**Rattus norvegicus Uricase (Uox)**

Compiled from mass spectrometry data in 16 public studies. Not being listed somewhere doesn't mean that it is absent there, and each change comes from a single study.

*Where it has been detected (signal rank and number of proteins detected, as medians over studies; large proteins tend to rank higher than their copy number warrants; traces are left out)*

- liver microtissues [no. 29 of 880 (1 study)]
- liver [no. 150 of 3300 (13 studies, middle half 66 to 180)]
- primary hepatocytes [no. 920 of 2200 (1 study)]

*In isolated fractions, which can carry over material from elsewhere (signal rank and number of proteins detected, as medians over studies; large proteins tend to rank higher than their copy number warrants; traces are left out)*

- liver, microsomes [no. 730 of 5400 (1 study)]

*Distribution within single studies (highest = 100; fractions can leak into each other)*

- liver 100

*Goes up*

- 2 µM tebufenpyrad (24 h) vs DMSO solvent control [primary rat hepatocytes in culture]: 1.6x (n=3)

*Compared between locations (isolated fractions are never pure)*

- brain vs liver [Rattus norvegicus]: quantified only in liver (n=3)
- kidney vs liver [Rattus norvegicus]: quantified only in liver (n=3)
- liver vs brain [Rattus norvegicus]: quantified only in liver (n=8, technical repeats)
- testis vs liver, both fresh frozen [Rattus norvegicus]: quantified only in liver frozen (n=4)
- testis vs liver [Rattus norvegicus]: quantified only in liver (n=3)